DNA-directed RNA polymerase subunit beta (rpc-2) in Caenorhabditis elegans

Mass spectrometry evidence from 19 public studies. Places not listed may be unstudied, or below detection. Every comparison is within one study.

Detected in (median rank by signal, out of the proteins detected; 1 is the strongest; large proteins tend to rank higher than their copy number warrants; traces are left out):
whole animal; rank 1600 of 5000 (3 studies, 1300 to 1700)
gonad; rank 1200 of 2500 (1 study)
young adult; rank 1800 of 5200 (2 studies, 1600 to 1900)
larva; rank 2200 of 3300 (1 study)
whole organism; rank 2500 of 4100 (6 studies, 2200 to 2700)
whole body; rank 3100 of 5100 (4 studies, 2300 to 3300)

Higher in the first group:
insoluble fraction of lysate from non-synchronized hsp-17 deletion Caenorhabditis elegans heated at 37 °C; added Sip1 vs no added chaperone: 2.5-fold (n=4)
whole adult Caenorhabditis elegans worms fed E. coli HT115; ncl-1 RNAi vs control RNAi at adult day 2: 1.7-fold (n=5)
whole adult Caenorhabditis elegans worms fed E. coli HT115; ncl-1 RNAi vs control RNAi at adult day 6: 2-fold (n=5)
whole adult Caenorhabditis elegans worms fed E. coli HT115; ncl-1 RNAi vs control RNAi at adult day 12: 2.2-fold (n=5)

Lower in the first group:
single whole adult Caenorhabditis elegans worms; adult day 5 vs adult day 1: 1.8-fold (n=11)
whole adult C. elegans worms; day 5 vs day 1 of adulthood, wild type: 1.6-fold (n=4)

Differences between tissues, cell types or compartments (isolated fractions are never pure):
Caenorhabditis elegans; gonad vs intestine, tissue pooled from five worms: 24-fold higher (n=4)